== Sus scrofa FBXO22 – F-box only protein 22 isoform a ==

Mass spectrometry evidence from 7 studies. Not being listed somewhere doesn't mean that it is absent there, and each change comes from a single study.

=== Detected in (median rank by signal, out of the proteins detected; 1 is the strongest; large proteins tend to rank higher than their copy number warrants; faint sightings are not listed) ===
* stomach fundus — rank 1100 of 2400 (1 study)
* pituitary gland — rank 2700 of 6400 (1 study)
* granulosa cells — rank 2100 of 3100 (1 study)
* pancreatic ductal organoids — rank 4000 of 8300 (1 study)
* lung — rank 3500 of 6100 (1 study)
* pancreas — rank 4000 of 6900 (1 study)
* longissimus dorsi muscle — rank 3500 of 5100 (1 study)